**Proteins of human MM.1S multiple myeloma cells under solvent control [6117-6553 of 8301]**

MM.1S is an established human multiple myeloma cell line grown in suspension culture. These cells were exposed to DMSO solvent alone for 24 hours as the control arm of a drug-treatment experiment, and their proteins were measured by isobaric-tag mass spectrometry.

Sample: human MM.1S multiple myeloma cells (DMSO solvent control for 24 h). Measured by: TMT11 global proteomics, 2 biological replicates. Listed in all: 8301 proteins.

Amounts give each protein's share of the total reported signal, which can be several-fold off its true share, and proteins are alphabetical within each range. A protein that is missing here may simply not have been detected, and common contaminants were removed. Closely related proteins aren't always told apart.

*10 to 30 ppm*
  ABAT (4-aminobutyrate aminotransferase, mitochondrial) [P80404]
  ABCC10 (ATP-binding cassette sub-family C member 10) [Q5T3U5]
  ABHD17B (Alpha/beta hydrolase domain-containing protein 17B) [Q5VST6]
  ADAT3 (Probable inactive tRNA-specific adenosine deaminase-like protein 3) [Q96EY9]
  ADCY3 (Adenylate cyclase type 3) [O60266]
  ADISSP (Adipose-secreted signaling protein) [Q9GZN8]
  ADNP2 (Activity-dependent neuroprotector homeobox protein 2) [Q6IQ32]
  AFG1L (AFG1-like ATPase) [Q8WV93]
  AGGF1 (Angiogenic factor with G patch and FHA domains 1) [Q8N302]
  AKTIP (AKT-interacting protein) [Q9H8T0]
  ALDH7A1 (Alpha-aminoadipic semialdehyde dehydrogenase) [P49419]
  ALG9 (Alpha-1,2-mannosyltransferase ALG9) [Q9H6U8]
  AMD1 (S-adenosylmethionine decarboxylase proenzyme) [P17707]
  AMOTL1 (Angiomotin-like protein 1) [Q8IY63]
  AMZ2 (Archaemetzincin-2) [Q86W34]
  ANAPC16 (Anaphase-promoting complex subunit 16) [Q96DE5]
  ANK3 (Ankyrin-3) [Q12955]
  ANKRD27 (Ankyrin repeat domain-containing protein 27) [Q96NW4]
  ANKRD36C/ANKRD36 (Ankyrin repeat domain-containing protein 36C) [Q5JPF3]
  ANXA3 (Annexin A3) [P12429]
  APAF1 (Apoptotic protease-activating factor 1) [O14727]
  APBA2 (Amyloid-beta A4 precursor protein-binding family A member 2) [Q99767]
  APBA3 (Amyloid-beta A4 precursor protein-binding family A member 3) [O96018]
  APC (Adenomatous polyposis coli protein) [P25054]
  APEX2 (DNA-(apurinic or apyrimidinic site) endonuclease 2) [Q9UBZ4]
  ARHGAP42 (Rho GTPase-activating protein 42) [A6NI28]
  ARMC5 (Armadillo repeat-containing protein 5) [Q96C12]
  ARRDC1 (Arrestin domain-containing protein 1) [Q8N5I2]
  ARV1 (Protein ARV1) [Q9H2C2]
  ASB6 (Ankyrin repeat and SOCS box protein 6) [Q9NWX5]
  ATAD3B (ATPase family AAA domain-containing protein 3B) [Q5T9A4]
  ATF1 (Cyclic AMP-dependent transcription factor ATF-1) [P18846]
  ATF7 (Cyclic AMP-dependent transcription factor ATF-7) [P17544]
  ATG13 (Autophagy-related protein 13) [O75143]
  ATG16L2 (Protein Atg16l2) [Q8NAA4]
  ATG9A (Autophagy-related protein 9A) [Q7Z3C6]
  ATP11A (Phospholipid-transporting ATPase IH) [P98196]
  AUTS2 (Autism susceptibility gene 2 protein) [Q8WXX7]
  B3GAT3 (Galactosylgalactosylxylosylprotein 3-beta-glucuronosyltransferase 3) [O94766]
  BAG4 (BAG family molecular chaperone regulator 4) [O95429]
  BET1 (BET1 homolog) [O15155]
  BHLHA15 (Class A basic helix-loop-helix protein 15) [Q7RTS1]
  BHLHE41 (Class E basic helix-loop-helix protein 41) [Q9C0J9]
  BMP8A/BMP8B (Bone morphogenetic protein 8A) [Q7Z5Y6]
  BRWD3 (Bromodomain and WD repeat-containing protein 3) [Q6RI45]
  BTBD2 (BTB/POZ domain-containing protein 2) [Q9BX70]
  C11orf96 (Uncharacterized protein C11orf96) [Q7Z7L8]
  C1orf174 (UPF0688 protein C1orf174) [Q8IYL3]
  C1orf21 (Uncharacterized protein C1orf21) [Q9H246]
  C5orf24 (UPF0461 protein C5orf24) [Q7Z6I8]
  C8orf82 (UPF0598 protein C8orf82) [Q6P1X6]
  CACNA1F (Voltage-dependent L-type calcium channel subunit alpha-1F) [O60840]
  CAMKMT (Calmodulin-lysine N-methyltransferase) [Q7Z624]
  CAMLG (Guided entry of tail-anchored proteins factor CAMLG) [P49069]
  CARD19 (Caspase recruitment domain-containing protein 19) [Q96LW7]
  CCDC77 (Coiled-coil domain-containing protein 77) [Q9BR77]
  CCDC82 (Coiled-coil domain-containing protein 82) [Q8N4S0]
  CCNT2 (Cyclin-T2) [O60583]
  CCPG1 (Cell cycle progression protein 1) [Q9ULG6]
  CCSER2 (Serine-rich coiled-coil domain-containing protein 2) [Q9H7U1]
  CD151 (CD151 antigen) [P48509]
  CD53 (Leukocyte surface antigen CD53) [P19397]
  CD70 (CD70 antigen) [P32970]
  CDC42BPG (Serine/threonine-protein kinase MRCK gamma) [Q6DT37]
  CDC7 (Cell division cycle 7-related protein kinase) [O00311]
  CDIPT (CDP-diacylglycerol--inositol 3-phosphatidyltransferase) [O14735]
  CDK8 (Cyclin-dependent kinase 8) [P49336]
  CENPT (Centromere protein T) [Q96BT3]
  CEP76 (Centrosomal protein of 76 kDa) [Q8TAP6]
  CERS6 (Ceramide synthase 6) [Q6ZMG9]
  CHCHD6 (MICOS complex subunit MIC25) [Q9BRQ6]
  CHD6 (Chromodomain-helicase-DNA-binding protein 6) [Q8TD26]
  CHRM3 (Muscarinic acetylcholine receptor M3) [P20309]
  CHSY1 (Chondroitin sulfate synthase 1) [Q86X52]
  CHTF8 (Chromosome transmission fidelity factor 8) [J3KSJ7]
  CLK1 (Dual specificity protein kinase CLK1) [P49759]
  CLTCL1 (Clathrin heavy chain 2) [P53675]
  CLU (Clusterin) [P10909]
  CNTN1 (Contactin-1) [Q12860]
  COA1 (Cytochrome c oxidase assembly factor 1 homolog) [Q9GZY4]
  COA5 (Cytochrome c oxidase assembly factor 5) [Q86WW8]
  COQ4 (Ubiquinone biosynthesis protein COQ4 homolog, mitochondrial) [Q9Y3A0]
  COQ9 (Ubiquinone biosynthesis protein COQ9, mitochondrial) [O75208]
  CREG1 (Protein CREG1) [O75629]
  CSNK1D (Casein kinase I isoform delta) [P48730]
  CTHRC1 (Collagen triple helix repeat-containing protein 1) [Q96CG8]
  CXXC5 (CXXC-type zinc finger protein 5) [Q7LFL8]
  CYBA (Cytochrome b-245 light chain) [P13498]
  CYBB (NADPH oxidase 2) [P04839]
  CYTH2 (Cytohesin-2) [Q99418]
  DAAM1 (Disheveled-associated activator of morphogenesis 1) [Q9Y4D1]
  DCAF10 (DDB1- and CUL4-associated factor 10) [Q5QP82]
  DCAF12 (DDB1- and CUL4-associated factor 12) [Q5T6F0]
  DCAF16 (DDB1- and CUL4-associated factor 16) [Q9NXF7]
  DCUN1D3 (DCN1-like protein 3) [Q8IWE4]
  DCUN1D4 (DCN1-like protein 4) [Q92564]
  DDHD1 (Phospholipase DDHD1) [Q8NEL9]
  DENND11 (DENN domain-containing protein 11) [A4D1U4]
  DFFB (DNA fragmentation factor subunit beta) [O76075]
  DLG5 (Disks large homolog 5) [Q8TDM6]
  DMAC2L (ATP synthase subunit s, mitochondrial) [Q99766]
  DNA2 (DNA replication ATP-dependent helicase/nuclease DNA2) [P51530]
  DONSON (Protein downstream neighbor of Son) [Q9NYP3]
  DOP1A (Protein DOP1A) [Q5JWR5]
  DPH7 (Diphthine methyltransferase) [Q9BTV6]
  DSTYK (Dual serine/threonine and tyrosine protein kinase) [Q6XUX3]
  DTX3L (E3 ubiquitin-protein ligase DTX3L) [Q8TDB6]
  EEF1AKMT4/EEF1AKMT4-ECE2 (EEF1A lysine methyltransferase 4) [P0DPD7]
  EIF1B (Eukaryotic translation initiation factor 1b) [O60739]
  ELK4 (ETS domain-containing protein Elk-4) [P28324]
  EMC9 (ER membrane protein complex subunit 9) [Q9Y3B6]
  EME1 (Structure-specific endonuclease subunit EME1) [Q96AY2]
  ENDOG (Endonuclease G, mitochondrial) [Q14249]
  ENTR1 (Endosome-associated-trafficking regulator 1) [Q96C92]
  EPDR1 (Mammalian ependymin-related protein 1) [Q9UM22]
  EPS8 (Epidermal growth factor receptor kinase substrate 8) [Q12929]
  EPS8L2 (Epidermal growth factor receptor kinase substrate 8-like protein 2) [Q9H6S3]
  ERO1B (ERO1-like protein beta) [Q86YB8]
  ESRRA (Steroid hormone receptor ERR1) [P11474]
  EURL (Protein EURL homolog) [Q9NYK6]
  EVI5 (Ecotropic viral integration site 5 protein homolog) [O60447]
  EXOG (Nuclease EXOG, mitochondrial) [Q9Y2C4]
  EXTL3 (Exostosin-like 3) [O43909]
  FAIM (Fas apoptotic inhibitory molecule 1) [Q9NVQ4]
  FAM120B (Constitutive coactivator of peroxisome proliferator-activated receptor gamma) [Q96EK7]
  FANCA (Fanconi anemia group A protein) [O15360]
  FBLL1 (RNA 2'-O-methyltransferase FBLL1) [A6NHQ2]
  FBLN1 (Fibulin-1) [P23142]
  FBXL12 (F-box/LRR-repeat protein 12) [Q9NXK8]
  FBXL20 (F-box/LRR-repeat protein 20) [Q96IG2]
  FBXL3 (F-box/LRR-repeat protein 3) [Q9UKT7]
  FBXO21 (F-box only protein 21) [O94952]
  FBXO5 (F-box only protein 5) [Q9UKT4]
  FBXO6 (F-box only protein 6) [Q9NRD1]
  FBXW5 (F-box/WD repeat-containing protein 5) [Q969U6]
  FCHO2 (F-BAR domain only protein 2) [Q0JRZ9]
  FCMR (Immunoglobulin mu Fc receptor) [O60667]
  FMC1 (Protein FMC1 homolog) [Q96HJ9]
  FNIP1 (Folliculin-interacting protein 1) [Q8TF40]
  FOXJ3 (Forkhead box protein J3) [Q9UPW0]
  FRMD6 (FERM domain-containing protein 6) [Q96NE9]
  FRRS1 (Ferric-chelate reductase 1) [Q6ZNA5]
  FXN (Frataxin, mitochondrial) [Q16595]
  FZR1 (Fizzy-related protein homolog) [Q9UM11]
  GABPB2 (GA-binding protein subunit beta-2) [Q8TAK5]
  GALNT4 (Polypeptide N-acetylgalactosaminyltransferase 4) [Q8N4A0]
  GBP2 (Guanylate-binding protein 2) [P32456]
  GDE1 (Glycerophosphodiester phosphodiesterase 1) [Q9NZC3]
  GFER (FAD-linked sulfhydryl oxidase ALR) [P55789]
  GIMAP8 (GTPase IMAP family member 8) [Q8ND71]
  GLIPR1 (Glioma pathogenesis-related protein 1) [P48060]
  GLRX2 (Glutaredoxin-2, mitochondrial) [Q9NS18]
  GNPTG (N-acetylglucosamine-1-phosphotransferase subunit gamma) [Q9UJJ9]
  GORAB (RAB6-interacting golgin) [Q5T7V8]
  GPALPP1 (GPALPP motifs-containing protein 1) [Q8IXQ4]
  GPAT4 (Glycerol-3-phosphate acyltransferase 4) [Q86UL3]
  GPR180 (Integral membrane protein GPR180) [Q86V85]
  GTPBP3 (5-taurinomethyluridine-[tRNA] synthase subunit GTPB3, mitochondrial) [Q969Y2]
  H0YC42 (Tumor protein D52)
  H3-7 (Histone H3-7) [Q5TEC6]
  H7C0S8 (Argininosuccinate lyase)
  HABP4 (Intracellular hyaluronan-binding protein 4) [Q5JVS0]
  HACD2 (Very-long-chain (3R)-3-hydroxyacyl-CoA dehydratase 2) [Q6Y1H2]
  HDGFL3 (Hepatoma-derived growth factor-related protein 3) [Q9Y3E1]
  HEXD (Hexosaminidase D) [Q8WVB3]
  HLA-DPA1 (HLA class II histocompatibility antigen, DP alpha 1 chain) [P20036]
  HMGXB3 (HMG domain-containing protein 3) [Q12766]
  HPDL (4-hydroxyphenylpyruvate dioxygenase-like protein) [Q96IR7]
  HPS1 (BLOC-3 complex member HPS1) [Q92902]
  HPS4 (BLOC-3 complex member HPS4) [Q9NQG7]
  HSPA2 (Heat shock-related 70 kDa protein 2) [P54652]
  IDNK (Probable gluconokinase) [Q5T6J7]
  IFT74 (Intraflagellar transport protein 74 homolog) [Q96LB3]
  IGFBP7 (Insulin-like growth factor-binding protein 7) [Q16270]
  IGFLR1 (IGF-like family receptor 1) [Q9H665]
  IL10RB (Interleukin-10 receptor subunit beta) [Q08334]
  IL2RG (Cytokine receptor common subunit gamma) [P31785]
  IL6R (Interleukin-6 receptor subunit alpha) [P08887]
  INO80C (INO80 complex subunit C) [Q6PI98]
  INO80D (INO80 complex subunit D) [Q53TQ3]
  INO80E (INO80 complex subunit E) [Q8NBZ0]
  INPP5F (Phosphatidylinositide phosphatase SAC2) [Q9Y2H2]
  ITFG1 (T-cell immunomodulatory protein) [Q8TB96]
  KAT2B (Histone acetyltransferase KAT2B) [Q92831]
  KCNQ5 (Potassium voltage-gated channel subfamily KQT member 5) [Q9NR82]
  KCTD9 (BTB/POZ domain-containing protein KCTD9) [Q7L273]
  KDM4C (Lysine-specific demethylase 4C) [Q9H3R0]
  KIAA0513 (Uncharacterized protein KIAA0513) [O60268]
  LAMTOR4 (Ragulator complex protein LAMTOR4) [Q0VGL1]
  LAPTM5 (Lysosomal-associated transmembrane protein 5) [Q13571]
  LAT2 (Linker for activation of T-cells family member 2) [Q9GZY6]
  LATS1 (Serine/threonine-protein kinase LATS1) [O95835]
  LCMT2 (tRNA wybutosine-synthesizing protein 4) [O60294]
  LDB1 (LIM domain-binding protein 1) [Q86U70]
  LETMD1 (LETM1 domain-containing protein 1) [Q6P1Q0]
  LOC728743 (C2H2-type domain-containing protein) [B7ZLF3]
  LPCAT2 (Lysophosphatidylcholine acyltransferase 2) [Q7L5N7]
  LPCAT3 (Lysophospholipid acyltransferase 5) [Q6P1A2]
  LRR1 (Leucine-rich repeat protein 1) [Q96L50]
  LUM (Lumican) [P51884]
  MAD2L1BP (MAD2L1-binding protein) [Q15013]
  MAF1 (Repressor of RNA polymerase III transcription MAF1 homolog) [Q9H063]
  MAN2B2 (Epididymis-specific alpha-mannosidase) [Q9Y2E5]
  MANEA (Glycoprotein endo-alpha-1,2-mannosidase) [Q5SRI9]
  MAP4K3 (Mitogen-activated protein kinase kinase kinase kinase 3) [Q8IVH8]
  MAPK1IP1L (MAPK-interacting and spindle-stabilizing protein-like) [Q8NDC0]
  MAPK7 (Mitogen-activated protein kinase 7) [Q13164]
  MAST3 (Microtubule-associated serine/threonine-protein kinase 3) [O60307]
  MBIP (MAP3K12-binding inhibitory protein 1) [Q9NS73]
  MCUB (Calcium uniporter regulatory subunit MCUb, mitochondrial) [Q9NWR8]
  MEAK7 (MTOR-associated protein MEAK7) [Q6P9B6]
  METAP1D (Methionine aminopeptidase 1D, mitochondrial) [Q6UB28]
  MEX3D (RNA-binding protein MEX3D) [Q86XN8]
  MFSD11 (UNC93-like protein MFSD11) [O43934]
  MID1IP1 (Mid1-interacting protein 1) [Q9NPA3]
  MIER3 (Mesoderm induction early response protein 3) [Q7Z3K6]
  MINDY1 (Ubiquitin carboxyl-terminal hydrolase MINDY-1) [Q8N5J2]
  MLLT3 (Protein AF-9) [P42568]
  MMADHC (Cobalamin trafficking protein CblD) [Q9H3L0]
  MON1B (Vacuolar fusion protein MON1 homolog B) [Q7L1V2]
  MOV10 (Helicase MOV-10) [Q9HCE1]
  MSH5 (MutS protein homolog 5) [O43196]
  MSRB2 (Methionine-R-sulfoxide reductase B2, mitochondrial) [Q9Y3D2]
  MT-ATP6 (ATP synthase F(0) complex subunit a) [P00846]
  MT-ND1 (NADH-ubiquinone oxidoreductase chain 1) [P03886]
  MTFR2 (Mitochondrial fission regulator 2) [Q6P444]
  MUL1 (Mitochondrial ubiquitin ligase activator of NFKB 1) [Q969V5]
  MZT1 (Mitotic-spindle organizing protein 1) [Q08AG7]
  NAGPA (N-acetylglucosamine-1-phosphodiester alpha-N-acetylglucosaminidase) [Q9UK23]
  NCALD (Neurocalcin-delta) [P61601]
  NCKAP1 (Nck-associated protein 1) [Q9Y2A7]
  NCOA4 (Nuclear receptor coactivator 4) [Q13772]
  NDUFC1 (NADH dehydrogenase [ubiquinone] 1 subunit C1, mitochondrial) [O43677]
  NEK5/GJC2 (Serine/threonine-protein kinase Nek5) [Q6P3R8]
  NEK6 (Serine/threonine-protein kinase Nek6) [Q9HC98]
  NES (Nestin) [P48681]
  NEU3 (Sialidase-3) [Q9UQ49]
  NFAT5 (Nuclear factor of activated T-cells 5) [O94916]
  NFKBIL1 (NF-kappa-B inhibitor-like protein 1) [Q9UBC1]
  NHLRC3 (NHL repeat-containing protein 3) [Q5JS37]
  NME6 (Nucleoside diphosphate kinase 6) [O75414]
  NOMO1 (BOS complex subunit NOMO1) [Q15155]
  NOTCH2NLA/NOTCH2NLR (Notch homolog 2 N-terminal-like protein A) [Q7Z3S9]
  NOVA2/NOVA1 (RNA-binding protein Nova-2) [Q9UNW9]
  NPRL3 (GATOR1 complex protein NPRL3) [Q12980]
  NUAK1 (NUAK family SNF1-like kinase 1) [O60285]
  NUDT12 (NAD-capped RNA hydrolase NUDT12) [Q9BQG2]
  NUDT6 (Nucleoside diphosphate-linked moiety X motif 6) [P53370]
  NUFIP1 (FMR1-interacting protein NUFIP1) [Q9UHK0]
  OGFOD2 (2-oxoglutarate and iron-dependent oxygenase domain-containing protein 2) [Q6N063]
  ORMDL2 (ORM1-like protein 2) [Q53FV1]
  OSTM1 (Osteopetrosis-associated transmembrane protein 1) [Q86WC4]
  P4HTM (Transmembrane prolyl 4-hydroxylase) [Q9NXG6]
  PABIR1 (PPP2R1A-PPP2R2A-interacting phosphatase regulator 1) [Q96E09]
  PABIR2 (PABIR family member 2) [Q7Z309]
  PAFAH2 (Platelet-activating factor acetylhydrolase 2, cytoplasmic) [Q99487]
  PAIP2B (Polyadenylate-binding protein-interacting protein 2B) [Q9ULR5]
  PAK6 (Serine/threonine-protein kinase PAK 6) [Q9NQU5]
  PARD6A (Partitioning defective 6 homolog alpha) [Q9NPB6]
  PARVG (Gamma-parvin) [Q9HBI0]
  PATJ (InaD-like protein) [Q8NI35]
  PDCD2 (Programmed cell death protein 2) [Q16342]
  PDCD7 (Programmed cell death protein 7) [Q8N8D1]
  PDLIM2 (PDZ and LIM domain protein 2) [Q96JY6]
  PFDN4 (Prefoldin subunit 4) [Q9NQP4]
  PFKFB3 (6-phosphofructo-2-kinase/fructose-2,6-bisphosphatase 3) [Q16875]
  PFKFB4 (6-phosphofructo-2-kinase/fructose-2,6-bisphosphatase 4) [Q16877]
  PHAF1 (Phagosome assembly factor 1) [Q9BSU1]
  PHF19 (PHD finger protein 19) [Q5T6S3]
  PHF20 (PHD finger protein 20) [Q9BVI0]
  PIK3C2B (Phosphatidylinositol 4-phosphate 3-kinase C2 domain-containing subunit beta) [O00750]
  PIP4P1 (Type 1 phosphatidylinositol 4,5-bisphosphate 4-phosphatase) [Q86T03]
  PLEKHA8 (Pleckstrin homology domain-containing family A member 8) [Q96JA3]
  PLEKHO1 (Pleckstrin homology domain-containing family O member 1) [Q53GL0]
  PLXNA2 (Plexin-A2) [O75051]
  PMM1 (Phosphomannomutase 1) [Q92871]
  POLG2 (DNA polymerase subunit gamma-2) [Q9UHN1]
  POLL (DNA polymerase lambda) [Q9UGP5]
  POLR2F (DNA-directed RNA polymerases I, II, and III subunit RPABC2) [P61218]
  POM121C (Nuclear envelope pore membrane protein POM 121C) [A8CG34]
  PPM1L (Protein phosphatase 1L) [Q5SGD2]
  PPP1R37 (Protein phosphatase 1 regulatory subunit 37) [O75864]
  PPP2R3C (Serine/threonine-protein phosphatase 2A regulatory subunit B'' subunit gamma) [Q969Q6]
  PRKAR1B (cAMP-dependent protein kinase type I-beta regulatory subunit) [P31321]
  PRKX (cAMP-dependent protein kinase catalytic subunit PRKX) [P51817]
  PSMC3IP (Homologous-pairing protein 2 homolog) [Q9P2W1]
  PTCD2 (Pentatricopeptide repeat-containing protein 2, mitochondrial) [Q8WV60]
  PTDSS1 (Phosphatidylserine synthase 1) [P48651]
  PTPN9 (Tyrosine-protein phosphatase non-receptor type 9) [P43378]
  PTPRG (Receptor-type tyrosine-protein phosphatase gamma) [P23470]
  PTTG1IP (Pituitary tumor-transforming gene 1 protein-interacting protein) [P53801]
  PWWP3A (PWWP domain-containing DNA repair factor 3A) [Q2TAK8]
  PYGO2 (Pygopus homolog 2) [Q9BRQ0]
  RAP2C (Ras-related protein Rap-2c) [Q9Y3L5]
  RBFA (Putative ribosome-binding factor A, mitochondrial) [Q8N0V3]
  RBM41 (RNA-binding protein 41) [Q96IZ5]
  RBM48 (RNA-binding protein 48) [Q5RL73]
  REEP3 (Receptor expression-enhancing protein 3) [Q6NUK4]
  RELL1 (RELT-like protein 1) [Q8IUW5]
  REST (RE1-silencing transcription factor) [Q13127]
  RFFL (E3 ubiquitin-protein ligase rififylin) [Q8WZ73]
  RFX7 (DNA-binding protein RFX7) [Q2KHR2]
  RFXAP (Regulatory factor X-associated protein) [O00287]
  RGL2 (Ral guanine nucleotide dissociation stimulator-like 2) [O15211]
  RHBDD3 (Rhomboid domain-containing protein 3) [Q9Y3P4]
  RHOB (Rho-related GTP-binding protein RhoB) [P62745]
  RHOH (Rho-related GTP-binding protein RhoH) [Q15669]
  RIGI (Antiviral innate immune response receptor RIG-I) [O95786]
  RNASET2 (Ribonuclease T2) [O00584]
  RNF10 (E3 ubiquitin-protein ligase RNF10) [Q8N5U6]
  RNF146 (E3 ubiquitin-protein ligase RNF146) [Q9NTX7]
  RNF7 (RING-box protein 2) [Q9UBF6]
  RNPEPL1 (Aminopeptidase RNPEPL1) [Q9HAU8]
  RPP25 (Ribonuclease P protein subunit p25) [Q9BUL9]
  RRM2B (Ribonucleoside-diphosphate reductase subunit M2 B) [Q7LG56]
  RUNX1 (Runt-related transcription factor 1) [Q01196]
  RWDD2B (RWD domain-containing protein 2B) [P57060]
  SAP30L (Histone deacetylase complex subunit SAP30L) [Q9HAJ7]
  SARM1 (NAD(+) hydrolase SARM1) [Q6SZW1]
  SCLT1 (Sodium channel and clathrin linker 1) [Q96NL6]
  SCNN1B (Epithelial sodium channel subunit beta) [P51168]
  SDHAF4 (Succinate dehydrogenase assembly factor 4, mitochondrial) [Q5VUM1]
  SELENOO (Protein adenylyltransferase SelO, mitochondrial) [Q9BVL4]
  SELPLG (P-selectin glycoprotein ligand 1) [Q14242]
  SERINC3 (Serine incorporator 3) [Q13530]
  SETBP1 (SET-binding protein) [Q9Y6X0]
  SETD1B (Histone-lysine N-methyltransferase SETD1B) [Q9UPS6]
  SFXN4 (Sideroflexin-4) [Q6P4A7]
  SGK3 (Serine/threonine-protein kinase Sgk3) [Q96BR1]
  SGPL1 (Sphingosine-1-phosphate lyase 1) [O95470]
  SH3BGRL2 (SH3 domain-binding glutamic acid-rich-like protein 2) [Q9UJC5]
  SH3BP5 (SH3 domain-binding protein 5) [O60239]
  SH3PXD2A (SH3 and PX domain-containing protein 2A) [Q5TCZ1]
  SIAH2 (E3 ubiquitin-protein ligase SIAH2) [O43255]
  SIVA1 (Apoptosis regulatory protein Siva) [O15304]
  SIX1/SIX2 (Homeobox protein SIX1) [Q15475]
  SLAMF6 (SLAM family member 6) [Q96DU3]
  SLC12A4 (Solute carrier family 12 member 4) [Q9UP95]
  SLC16A3 (Monocarboxylate transporter 4) [O15427]
  SLC25A10 (Mitochondrial dicarboxylate carrier) [Q9UBX3]
  SLC38A2 (Sodium-coupled neutral amino acid symporter 2) [Q96QD8]
  SLC5A6 (Sodium-dependent multivitamin transporter) [Q9Y289]
  SLC9A1 (Sodium/hydrogen exchanger 1) [P19634]
  SMAD1 (Mothers against decapentaplegic homolog 1) [Q15797]
  SMAD3 (Mothers against decapentaplegic homolog 3) [P84022]
  SMCR8 (Guanine nucleotide exchange protein SMCR8) [Q8TEV9]
  SMIM26 (Small integral membrane protein 26) [A0A096LP01]
  SMPD1 (Sphingomyelin phosphodiesterase) [P17405]
  SNRNP35 (U11/U12 small nuclear ribonucleoprotein 35 kDa protein) [Q16560]
  SNUPN (Snurportin-1) [O95149]
  SPAG1 (Sperm-associated antigen 1) [Q07617]
  SPDL1 (Protein Spindly) [Q96EA4]
  SPHK2 (Sphingosine kinase 2) [Q9NRA0]
  SPOP (Speckle-type POZ protein) [O43791]
  SPPL2B (Signal peptide peptidase-like 2B) [Q8TCT7]
  SRC (Proto-oncogene tyrosine-protein kinase Src) [P12931]
  SREK1IP1 (Protein SREK1IP1) [Q8N9Q2]
  SS18L2 (SS18-like protein 2) [Q9UHA2]
  SSBP2 (Single-stranded DNA-binding protein 2) [P81877]
  ST8SIA4 (CMP-N-acetylneuraminate-poly-alpha-2,8-sialyltransferase) [Q92187]
  STAMBPL1 (AMSH-like protease) [Q96FJ0]
  STN1 (CST complex subunit STN1) [Q9H668]
  STRADA (STE20-related kinase adapter protein alpha) [Q7RTN6]
  STX11 (Syntaxin-11) [O75558]
  STXBP4 (Syntaxin-binding protein 4) [Q6ZWJ1]
  SULT1A1/SULT1A2 (Sulfotransferase 1A1) [P50225]
  SYNJ2 (Synaptojanin-2) [O15056]
  SYNM (Synemin) [O15061]
  TADA2B (Transcriptional adapter 2-beta) [Q86TJ2]
  TARBP1 (tRNA (guanosine(18)-2'-O)-methyltransferase TARBP1) [Q13395]
  TBC1D22B (TBC1 domain family member 22B) [Q9NU19]
  TBC1D25 (TBC1 domain family member 25) [Q3MII6]
  TBC1D4 (TBC1 domain family member 4) [O60343]
  TBCK (TBC domain-containing protein kinase-like protein) [Q8TEA7]
  TBP/TBPL2 (TATA-box-binding protein) [P20226]
  TEDC2 (Tubulin epsilon and delta complex protein 2) [Q7L2K0]
  THAP4 (Peroxynitrite isomerase THAP4) [Q8WY91]
  THEMIS (Protein THEMIS) [Q8N1K5]
  TIMM17B (Mitochondrial import inner membrane translocase subunit Tim17-B) [O60830]
  TLE1 (Transducin-like enhancer protein 1) [Q04724]
  TMBIM6 (Bax inhibitor 1) [F8VR05]
  TMED5 (Transmembrane emp24 domain-containing protein 5) [Q9Y3A6]
  TMEM115 (Transmembrane protein 115) [Q12893]
  TMEM129 (E3 ubiquitin-protein ligase TM129) [A0AVI4]
  TMEM41A (Transmembrane protein 41A) [Q96HV5]
  TMEM70 (Transmembrane protein 70, mitochondrial) [Q9BUB7]
  TMEM97 (Sigma intracellular receptor 2) [Q5BJF2]
  TNRC18 (Trinucleotide repeat-containing gene 18 protein) [O15417]
  TOMM6 (Mitochondrial import receptor subunit TOM6 homolog) [Q96B49]
  TRAPPC2B/TRAPPC2 (Trafficking protein particle complex subunit 2B) [P0DI82]
  TRAT1 (T-cell receptor-associated transmembrane adapter 1) [Q6PIZ9]
  TRIM8 (E3 ubiquitin-protein ligase TRIM8) [Q9BZR9]
  TSEN15 (tRNA-splicing endonuclease subunit Sen15) [Q8WW01]
  TSPO (Translocator protein) [P30536]
  TSPYL1 (Testis-specific Y-encoded-like protein 1) [Q9H0U9]
  TULP3 (Tubby-related protein 3) [O75386]
  TUSC2 (Tumor suppressor candidate 2) [O75896]
  TXNDC16 (Thioredoxin domain-containing protein 16) [Q9P2K2]
  UBALD2 (UBA-like domain-containing protein 2) [Q8IYN6]
  UBE2E3 (Ubiquitin-conjugating enzyme E2 E3) [Q969T4]
  UBOX5 (RING finger protein 37) [O94941]
  UCK1 (Uridine-cytidine kinase 1) [Q9HA47]
  UMAD1 (UBAP1-MVB12-associated (UMA)-domain containing protein 1) [C9J7I0]
  UNC119 (Protein unc-119 homolog A) [Q13432]
  UQCC3 (Ubiquinol-cytochrome-c reductase complex assembly factor 3) [Q6UW78]
  UQCRQ (Cytochrome b-c1 complex subunit 8) [O14949]
  VKORC1 (Vitamin K epoxide reductase complex subunit 1) [Q9BQB6]
  VLDLR (Very low-density lipoprotein receptor) [P98155]
  VMA22 (Vacuolar ATPase assembly protein VMA22) [Q96NT0]
  VMAC (Vimentin-type intermediate filament-associated coiled-coil protein) [Q2NL98]
  WDR59 (GATOR2 complex protein WDR59) [Q6PJI9]
  WDR83 (WD repeat domain-containing protein 83) [Q9BRX9]
  WWP1 (NEDD4-like E3 ubiquitin-protein ligase WWP1) [Q9H0M0]
  XPA (DNA repair protein complementing XP-A cells) [P23025]
  XYLT1 (Xylosyltransferase 1) [Q86Y38]
  ZBED4 (Zinc finger BED domain-containing protein 4) [O75132]
  ZC3H10 (Zinc finger CCCH domain-containing protein 10) [Q96K80]
  ZCCHC7 (Zinc finger CCHC domain-containing protein 7) [Q8N3Z6]
  ZDHHC2 (Palmitoyltransferase ZDHHC2) [Q9UIJ5]
  ZDHHC3 (Palmitoyltransferase ZDHHC3) [Q9NYG2]
  ZFAND2B (AN1-type zinc finger protein 2B) [Q8WV99]
  ZFAND3 (AN1-type zinc finger protein 3) [Q9H8U3]
  ZFX/ZFY (Zinc finger X-chromosomal protein) [P17010]
  ZFYVE21 (Zinc finger FYVE domain-containing protein 21) [Q9BQ24]
  ZFYVE26 (Zinc finger FYVE domain-containing protein 26) [Q68DK2]
  ZNF195 (Zinc finger protein 195) [O14628]
  ZNF22 (Zinc finger protein 22) [P17026]
  ZNF280C (Zinc finger protein 280C) [Q8ND82]
  ZNF292 (Zinc finger protein 292) [O60281]
  ZNF335 (Zinc finger protein 335) [Q9H4Z2]
  ZNF512B (Zinc finger protein 512B) [Q96KM6]
  ZNF521 (Zinc finger protein 521) [Q96K83]
  ZNF706 (Zinc finger protein 706) [Q9Y5V0]
  ZNF740 (Zinc finger protein 740) [Q8NDX6]
  ZNF787 (Zinc finger protein 787) [Q6DD87]
  ZNRF2 (E3 ubiquitin-protein ligase ZNRF2) [Q8NHG8]
  ZSCAN26 (Zinc finger and SCAN domain-containing protein 26) [Q16670]